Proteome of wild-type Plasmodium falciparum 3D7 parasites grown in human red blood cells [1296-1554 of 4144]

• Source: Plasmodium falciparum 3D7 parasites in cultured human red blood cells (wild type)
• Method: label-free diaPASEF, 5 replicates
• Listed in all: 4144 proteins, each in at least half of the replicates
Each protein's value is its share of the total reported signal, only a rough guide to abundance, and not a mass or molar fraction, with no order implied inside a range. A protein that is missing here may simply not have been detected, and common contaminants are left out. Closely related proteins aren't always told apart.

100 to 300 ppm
gene name	description
coxI	Cytochrome b
ICP	Falstatin
MAL7P1.162	Dynein heavy chain-like protein 1
PF08_0084	U1 small nuclear ribonucleoprotein C
PF14_0089	Uncharacterized protein PF3D7_1409200
PF3D7_0202200	EMP1-trafficking protein
PF3D7_0202400	Translation-enhancing factor
PF3D7_0204500	Aspartate aminotransferase
PF3D7_0205100	Uncharacterized protein
PF3D7_0212500	Uncharacterized protein
PF3D7_0218500	Small nuclear ribonucleoprotein Sm D2
PF3D7_0219400.1	Ribosome associated membrane protein RAMP4, putative
PF3D7_0304500	1-cys-glutaredoxin-like protein-1
PF3D7_0306000	Uncharacterized protein
PF3D7_0307300	Microtubule-associated protein RP/EB family, putative
PF3D7_0307500	Protein FAM33A
PF3D7_0307700	Uncharacterized protein
PF3D7_0308900	Splicing factor 3B subunit 1, putative
PF3D7_0313000	Uncharacterized protein
PF3D7_0314000	HSP20-like chaperone, putative
PF3D7_0315600	Zinc finger protein, putative
PF3D7_0317200	Cdc2-related protein kinase 4
PF3D7_0320100	Protein transport protein SEC22
PF3D7_0321600	ATP-dependent RNA helicase DDX42, putative
PF3D7_0405100	Protein transport protein Sec24B, putative
PF3D7_0405600	TMEM33 domain-containing protein, putative
PF3D7_0407200	Aminoacyl-tRNA hydrolase
PF3D7_0407800	Protein CINCH
PF3D7_0410800	Asparagine-rich protein
PF3D7_0412000	LITAF-like zinc finger protein, putative
PF3D7_0414900	Armadillo-domain containing rhoptry protein
PF3D7_0415400	Coatomer subunit zeta
PF3D7_0418500	Trafficking protein particle complex subunit
PF3D7_0420400	Ribosome-recycling factor
PF3D7_0504900	PPPDE domain-containing protein
PF3D7_0507800	Uncharacterized protein
PF3D7_0508700	Pre-mRNA-processing ATP-dependent RNA helicase PRP5, putative
PF3D7_0510200	Peptidyl-prolyl cis-trans isomerase
PF3D7_0510400	PDCD2 domain-containing protein, putative
PF3D7_0510500	Topoisomerase I
PF3D7_0510800	WD repeat-containing protein, putative
PF3D7_0512200	Glutathione synthetase
PF3D7_0513700	Secreted ookinete protein, putative
PF3D7_0515600	HTH OST-type domain-containing protein
PF3D7_0515800	BolA-like protein, putative
PF3D7_0520100	Protein phosphatase PPM9, putative
PF3D7_0521000	Uncharacterized protein
PF3D7_0523300	Cytochrome c oxidase subunit ApiCOX18, putative
PF3D7_0524700	Mitochondrial import receptor subunit TOM22, putative
PF3D7_0527100	Ubiquitin-conjugating enzyme E2 N, putative
PF3D7_0527900	ATP-dependent RNA helicase DDX41, putative
PF3D7_0529500	Cell cycle regulator protein, putative
PF3D7_0530100	SNARE protein, putative
PF3D7_0603900	Uncharacterized protein
PF3D7_0606100	Negative elongation factor E
PF3D7_0606500	Polypyrimidine tract-binding protein, putative
PF3D7_0608400	Uncharacterized protein
PF3D7_0609000	Nucleoporin NUP637, putative
PF3D7_0612900	Nucleolar GTP-binding protein 1
PF3D7_0617300	RRM domain-containing protein
PF3D7_0618600	Rhomboid protease ROM10
PF3D7_0618700	Trafficking protein particle complex subunit 6A, putative
PF3D7_0622500	16S rRNA (uracil(1498)-N(3))-methyltransferase
PF3D7_0625400	Uncharacterized protein
PF3D7_0629300	Phospholipase, putative
PF3D7_0629400	Polyadenylate-binding protein 3, putative
PF3D7_0630300	DNA-directed DNA polymerase
PF3D7_0704200	tRNA m5C-methyltransferase, putative
PF3D7_0704300	Uncharacterized protein
PF3D7_0704600	E3 ubiquitin-protein ligase
PF3D7_0705500	Inositol-phosphate phosphatase, putative
PF3D7_0706400	Ribosomal protein L37
PF3D7_0708100	DNA-directed RNA polymerases I, II, and III subunit RPABC5, putative
PF3D7_0711300	Uncharacterized protein
PF3D7_0714100	MAATS1 domain-containing protein, putative
PF3D7_0715000	4-nitrophenylphosphatase
PF3D7_0715300	Calcium/calmodulin-dependent protein kinase, putative
PF3D7_0715900	Cation diffusion facilitator family protein, putative
PF3D7_0720200	P53 and DNA damage-regulated protein 1
PF3D7_0721600	40S ribosomal protein S5, putative
PF3D7_0724100	Uncharacterized protein
PF3D7_0724600	Protein kinase, putative
PF3D7_0730400	IMP1-like protein, putative
PF3D7_0730900	EMP1-trafficking protein
PF3D7_0731100	EMP1-trafficking protein
PF3D7_0803200	Filament assembling protein, putative
PF3D7_0803400	DNA repair and recombination protein RAD54, putative
PF3D7_0806500	DnaJ protein, putative
PF3D7_0811000	Cullin-1, putative
PF3D7_0811500	Histone-arginine methyltransferase CARM1, putative
PF3D7_0812100	Proteasome activator complex subunit 4, putative
PF3D7_0812600	Ubiquitin-conjugating enzyme E2, putative
PF3D7_0813000	Uncharacterized protein
PF3D7_0813500	PUB domain-containing protein, putative
PF3D7_0819500	DUF155 domain-containing protein
PF3D7_0821300	ATP-dependent RNA helicase DHX36, putative
PF3D7_0824400	Nucleoside transporter 2
PF3D7_0826100	HECT-like E3 ubiquitin ligase, putative
PF3D7_0830500	Sporozoite and liver stage tryptophan-rich protein, putative
PF3D7_0904600	Ubiquitinyl hydrolase 1
PF3D7_0906100	Vacuolar protein sorting-associated protein 46, putative
PF3D7_0907300	Prefoldin-like protein, putative
PF3D7_0907400	ATP-dependent protease ATPase subunit ClpY
PF3D7_0914000	Pseudouridylate synthase, putative
PF3D7_0920000	Elongation of fatty acids protein
PF3D7_0922800	Uncharacterized protein
PF3D7_0927900	Phosphatidylserine decarboxylase proenzyme
PF3D7_0928000.1	Cytochrome c oxidase subunit 6B, putative
PF3D7_0930900	NifU-like protein, putative
PF3D7_1005500	Regulator of nonsense transcripts 1, putative
PF3D7_1009200	Ribonuclease, putative
PF3D7_1015000	FAD synthetase, putative
PF3D7_1018300	Peptidase, putative
PF3D7_1020100	Dynein light chain roadblock
PF3D7_1020700	RNA cytidine acetyltransferase
PF3D7_1023700	Uncharacterized protein
PF3D7_1023900	Chromodomain-helicase-DNA-binding protein 1 homolog, putative
PF3D7_1025100	Glutamine--fructose-6-phosphate transaminase (isomerizing)
PF3D7_1030000	Transcription elongation factor SPT4, putative
PF3D7_1031600	GYF domain-containing protein
PF3D7_1033500	WD repeat-containing protein 70, putative
PF3D7_1034400	Succinate dehydrogenase [ubiquinone] flavoprotein subunit, mitochondrial
PF3D7_1034700	ADP-ribosylation factor, putative
PF3D7_1038900	Esterase, putative
PF3D7_1103600	Actin-like protein, putative
PF3D7_1105300	Uncharacterized protein
PF3D7_1111700	Uncharacterized protein
PF3D7_1113300	UDP-galactose transporter, putative
PF3D7_1113800	Uncharacterized protein
PF3D7_1113900	Mitogen-activated protein kinase
PF3D7_1114700	Non-specific serine/threonine protein kinase
PF3D7_1116300	Peptidyl-prolyl cis-trans isomerase
PF3D7_1117900	Uncharacterized protein
PF3D7_1118100	AP complex subunit sigma
PF3D7_1119000	Acyl-CoA-binding protein, putative
PF3D7_1123100	Calcium-dependent protein kinase 7
PF3D7_1124000	Endoplasmic reticulum oxidoreductin, putative
PF3D7_1124300	Uncharacterized protein
PF3D7_1126700	Autophagy-related protein 23, putative
PF3D7_1128300	ATP-dependent 6-phosphofructokinase
PF3D7_1128600	CCR4-NOT transcription complex subunit 2, putative
PF3D7_1130500	Component of oligomeric Golgi complex 2
PF3D7_1130600	tRNA:m(4)X modification enzyme TRM13
PF3D7_1133800	RNA (Uracil-5-)methyltransferase, putative
PF3D7_1135100	Protein phosphatase PPM8, putative
PF3D7_1135400	Uncharacterized protein
PF3D7_1138700	Uncharacterized protein
PF3D7_1139900	ER membrane protein complex subunit 8, putative
PF3D7_1142700	Methyltransferase, putative
PF3D7_1143600	Uncharacterized protein
PF3D7_1144600	Transcription initiation factor IIF subunit beta, putative
PF3D7_1147300	Uncharacterized protein
PF3D7_1149200	Ring-infected erythrocyte surface antigen
PF3D7_1202100.2	SRAP domain-containing protein, putative
PF3D7_1205900	DUF726-domain-containing protein
PF3D7_1213900	W2 domain-containing protein
PF3D7_1214100	GPI ethanolamine phosphate transferase 3, putative
PF3D7_1218300	AP-2 complex subunit mu, putative
PF3D7_1225600	Uncharacterized protein PF3D7_1225600
PF3D7_1226400	Mic1 domain-containing protein
PF3D7_1226900	Parasitophorous vacuolar protein 2
PF3D7_1229700	Uncharacterized protein
PF3D7_1231600	Pre-mRNA-splicing factor ATP-dependent RNA helicase PRP2, putative
PF3D7_1234300	DNA polymerase II subunit 2
PF3D7_1236900	Uncharacterized protein
PF3D7_1237000	SUMO-activating enzyme subunit
PF3D7_1237400	Hydrolase, putative
PF3D7_1239700	ATP-dependent zinc metalloprotease FTSH 1
PF3D7_1240000	3-hydroxyisobutyryl-CoA hydrolase, mitochondrial
PF3D7_1240100	Early transcribed membrane protein 12
PF3D7_1243600	Translation initiation factor SUI1, putative
PF3D7_1244200	General transcription factor IIH subunit 4
PF3D7_1248700	Uncharacterized protein
PF3D7_1249500	Protein CutA, putative
PF3D7_1302500	Helicase ATP-binding domain-containing protein
PF3D7_1304300	Uncharacterized protein
PF3D7_1305000	MCL1 domain-containing protein, putative
PF3D7_1306900	U1 small nuclear ribonucleoprotein A, putative
PF3D7_1311200	Alternative splicing regulator, putative
PF3D7_1315900	Exportin-T
PF3D7_1316600	Choline-phosphate cytidylyltransferase
PF3D7_1317200	AP2 domain transcription factor AP2-FG, putative
PF3D7_1319300	tRNA (Guanine(26)-N(2))-dimethyltransferase, putative
PF3D7_1319400	Uncharacterized protein
PF3D7_1322000	Nucleoside-diphosphatase, putative
PF3D7_1324600	Uncharacterized protein
PF3D7_1327700	Regulator of nonsense transcripts 3B, putative
PF3D7_1328900	PUB domain-containing protein, putative
PF3D7_1330000.1	PITH domain-containing protein, putative
PF3D7_1330400.1	ER lumen protein retaining receptor 1, putative
PF3D7_1332200	Uncharacterized protein
PF3D7_1334500	MSP7-like protein
PF3D7_1339400	Cytochrome c oxidase subunit ApiCOX14, putative
PF3D7_1340300	Nucleolar complex protein 2, putative
PF3D7_1342800	Phosphoenolpyruvate carboxykinase (ATP)
PF3D7_1343900	U4/U6 small nuclear ribonucleoprotein PRP4, putative
PF3D7_1344900	Uncharacterized protein
PF3D7_1345900	Kinetochore protein SPC25
PF3D7_1349600	Uncharacterized protein
PF3D7_1349800	GPN-loop GTPase 3
PF3D7_1352400	Uncharacterized protein
PF3D7_1352900	Fam-f protein
PF3D7_1354600	60S ribosomal protein L7-2, putative
PF3D7_1354900	Uncharacterized protein
PF3D7_1355300	Histone-lysine N-methyltransferase, putative
PF3D7_1355700	Protein-serine/threonine phosphatase
PF3D7_1355900	RWD domain-containing protein, putative
PF3D7_1356100	Uncharacterized protein
PF3D7_1356200	Mitochondrial import inner membrane translocase subunit TIM23, putative
PF3D7_1358100	Sas10 domain-containing protein, putative
PF3D7_1358900	GTP-binding protein, putative
PF3D7_1359100	Riboflavin kinase
PF3D7_1366300	Uncharacterized protein
PF3D7_1366800	Phosphatidylserine synthase, putative
PF3D7_1367100	U1 small nuclear ribonucleoprotein 70 kDa homolog, putative
PF3D7_1368600	Mitochondrial import inner membrane translocase subunit TIM9, putative
PF3D7_1369000	Glycosylphosphatidylinositol anchor attachment 1 protein, putative
PF3D7_1402200	Cytochrome c oxidase subunit ApiCOX19, putative
PF3D7_1403700	Translocation associated membrane protein, putative
PF3D7_1405900	RNA-binding protein, putative
PF3D7_1406200	Transcription elongation factor SPT6, putative
PF3D7_1409900	Phosphatidate cytidylyltransferase
PF3D7_1416600	Uncharacterized protein
PF3D7_1417700	DEK-C domain-containing protein
PF3D7_1422400	Nrap protein domain-containing protein
PF3D7_1423800	Vacuolar protein sorting-associated protein 3, putative
PF3D7_1425900	DUF383 domain-containing protein
PF3D7_1427300	t-SNARE coiled-coil homology domain-containing protein
PF3D7_1429600	Endoplasmic reticulum transmembrane protein
PF3D7_1430900	Cytochrome c oxidase subunit 2, putative
PF3D7_1434700	Mitochondrial import inner membrane translocase subunit TIM17, putative
PF3D7_1435600	Uncharacterized protein
PF3D7_1438800	OST-HTH associated domain protein, putative
PF3D7_1439000	Copper transporter
PF3D7_1441100	KS1 protein
PF3D7_1443000	Serine/threonine protein kinase
PF3D7_1445200	ATP-dependent RNA helicase MAK5, putative
PF3D7_1445400	Protein serine/threonine kinase-1
PF3D7_1447200	Transcription initiation factor IIF subunit alpha
PF3D7_1447700	Phospholipid/glycerol acyltransferase domain-containing protein
PF3D7_1448800	Appr-1-p processing domain protein
PF3D7_1448900	Uncharacterized protein
PF3D7_1451700	Calcineurin subunit B
PF3D7_1452700	U1 snRNP-associated protein, putative
PF3D7_1457500	Vacuolar protein sorting-associated protein 4
PF3D7_1459800	Bax inhibitor 1, putative
PF3D7_1460000	Biotin--protein ligase 2
PF3D7_1461400	MORN repeat protein, putative
PF3D7_1461600	Splicing factor 3B subunit 2, putative
PF3D7_1463900	EF-hand calcium-binding domain-containing protein, putative
PF3D7_1466900	Rhoptry protein
PF3D7_1468300	Leucine-rich repeat protein
PF3D7_1474400	Uncharacterized protein
PF3D7_1477500	PRESAN domain-containing protein
PF41	Merozoite surface protein P41
PFD0985w	AP2/ERF domain-containing protein PFD0985w
PFI0700c	tRNA (guanine(37)-N(1))-methyltransferase
RBM22	Pre-mRNA-splicing factor RBM22 homolog
TEX1	Trophozoite exported protein 1